Effect of rapamycin on microcystin-LR phosphatase pull-downs from Saccharomyces cerevisiae

Microcystin-LR beads capture serine/threonine phosphatases of the PP1/PP2A family and their partners. Here pull-downs from yeast treated with rapamycin (200 ng/ml, 30 min) are compared with pull-downs from untreated exponentially growing cells. Rapamycin inhibits TORC1, which among other effects releases nitrogen-catabolite-repressed genes and activates the Sit4 phosphatase.

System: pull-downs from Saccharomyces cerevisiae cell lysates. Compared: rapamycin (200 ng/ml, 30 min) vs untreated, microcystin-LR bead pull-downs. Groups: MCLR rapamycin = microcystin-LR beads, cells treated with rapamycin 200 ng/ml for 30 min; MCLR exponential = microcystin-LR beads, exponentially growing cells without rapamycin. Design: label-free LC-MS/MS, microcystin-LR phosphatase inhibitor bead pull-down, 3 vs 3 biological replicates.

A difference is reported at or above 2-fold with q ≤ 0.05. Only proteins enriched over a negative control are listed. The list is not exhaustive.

Of 1596 proteins tested, 7 were higher and none lower in “MCLR rapamycin” than in “MCLR exponential”.

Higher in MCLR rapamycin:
Symbol	Protein name	Fold change	Replicates agreeing
DUR1,2	Urea amidolyase	6.6x	3/3
PTR2	Peptide transporter PTR2	6.1x	3/3
AGP1	General amino acid permease AGP1	5x	3/3
DLD3	D-2-hydroxyglutarate--pyruvate transhydrogenase DLD3	3.9x	3/3
DIP5	Dicarboxylic amino acid permease	3.8x	3/3
CAN1	Arginine permease CAN1	3.3x	3/3
YPT7	Ypt/Rab-type GTPase YPT7	3.2x	2/2

The proteins that rise include urea amidolyase DUR1,2 and several amino acid and peptide permeases (AGP1, DIP5, CAN1, PTR2), classic products of the nitrogen-responsive program switched on when TORC1 is inhibited. These are unlikely to be phosphatase partners; their increase in the pull-down more plausibly reflects higher levels in the lysate carried over as background.